Staphylococcus aureus Cation efflux family protein, putative (SAOUHSC_02389)

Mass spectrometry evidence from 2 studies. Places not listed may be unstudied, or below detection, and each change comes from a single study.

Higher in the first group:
ciprofloxacin-resistant Staphylococcus aureus (strain NCTC 8325 background) vs ciprofloxacin-sensitive Staphylococcus aureus (strain NCTC 8325 background); ciprofloxacin-resistant vs ciprofloxacin-sensitive strain, both in TSB medium: 2.4× (n=3)
Staphylococcus aureus USA300 JE2 strains grown in Mueller-Hinton broth; monensin-resistant mutant 4 vs susceptible parent strain: 1.5× (n=2)

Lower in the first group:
ciprofloxacin-resistant Staphylococcus aureus (strain NCTC 8325 background); A549 cell infection environment vs TSB medium: 8.7× (n=3)